## RVS161 (Reduced viability upon starvation protein 161) in Saccharomyces cerevisiae [P25343]

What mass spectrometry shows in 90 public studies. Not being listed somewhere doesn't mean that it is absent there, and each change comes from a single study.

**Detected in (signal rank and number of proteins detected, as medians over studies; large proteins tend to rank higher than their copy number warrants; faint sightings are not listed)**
* cultured cells [rank 630 of 3000 (83 studies, middle half 490 to 790)]
* colonies [rank 660 of 2500 (1 study)]
* meiotic cells [rank 750 of 2600 (1 study)]

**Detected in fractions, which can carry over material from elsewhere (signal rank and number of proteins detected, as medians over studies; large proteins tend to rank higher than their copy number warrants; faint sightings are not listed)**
* cultured cells, crude membranes [rank 340 of 3500 (1 study)]
* cultured cells, 78,000 g pellet [rank 380 of 2800 (1 study)]
* cultured cells, carbonate-washed membranes [rank 420 of 2900 (1 study)]
* cultured cells, chromatin [rank 710 of 4300 (2 studies, 640 to 780)]
* cultured cells, insoluble fraction [rank 620 of 3000 (2 studies)]
* cultured cells, ER membranes, Rtn1 immunoisolation [rank 480 of 1600 (1 study)]
* cultured cells, nucleus [rank 700 of 3300 (1 study)]
* cultured cells, 24,000 g pellet [rank 760 of 3400 (1 study)]
* cultured cells, mitochondria [rank 880 of 4100 (1 study)]
* cultured cells, cytosol [rank 760 of 2600 (1 study)]
* cultured cells, 12,000 g pellet [rank 920 of 3600 (1 study)]

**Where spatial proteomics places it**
* actin-associated [yeast cells]
* actin cytoskeleton [yeast cells]

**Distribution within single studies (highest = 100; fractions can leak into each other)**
* fractions of cultured cells: ER membranes, Rtn1 immunoisolation 100, crude membranes 75, carbonate-washed membranes 69, whole 56
* fractions of cultured cells: 100 kDa filter retentate 100, 30 kDa filter retentate 14, 50 kDa filter retentate 10
* fractions of cultured cells: 78,000 g pellet 100, 24,000 g pellet 50, cytosol 50, 12,000 g pellet 43, down to 1,000 g pellet 32

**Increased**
* Saccharomyces cerevisiae chemostat cultures at dilution rate 0.2 per hour; nitrogen limitation (C/N 30) vs carbon limitation: 1.3× (n=2)
* Saccharomyces cerevisiae chemostat cultures at dilution rate 0.2 per hour; nitrogen limitation (C/N 50) vs carbon limitation: 1.6× (n=2)
* Saccharomyces cerevisiae cells; 37 °C for 60 min vs 25 °C, Hsf1-depleted Msn2/4-deleted cells: 1.8× (n=3)
* Saccharomyces cerevisiae anchor-away strain cells; 42 °C for 30 min vs 25 °C, control strain: 1.6× (n=3)
* whole-cell homogenate of Saccharomyces cerevisiae (strain SSY122) cells grown in SCD medium; 2 ug/ml tunicamycin (3 h) vs untreated: 1.7× (n=3)

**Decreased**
* soluble fraction of Saccharomyces cerevisiae cultures; 42 °C for 30 min vs 25 °C: 1.6× (n=6)
* Saccharomyces cerevisiae cells; 42 °C for 60 min vs 25 °C, wild type: 2.8× (n=3)
* Saccharomyces cerevisiae BY4741 yeast cells; spe1 deletion vs wild type, both under 6 h nitrogen starvation: 2.3× (n=4)

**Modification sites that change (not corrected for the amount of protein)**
* S16 phosphorylation (P25343): Saccharomyces cerevisiae wild-type cells grown in synthetic dextrose complete medium; nitrogen starvation vs exponential growth, wild type: 2× lower (n=6)
* S2 phosphorylation (P25343): Saccharomyces cerevisiae cells grown in synthetic dextrose complete medium; rapamycin for 1 h vs untreated, in npr1 deletion cells: 3.2× lower (n=3)
* S2 phosphorylation (P25343): Saccharomyces cerevisiae wild-type cells grown in synthetic dextrose complete medium; nitrogen starvation vs exponential growth, wild type: 2.2× lower (n=6)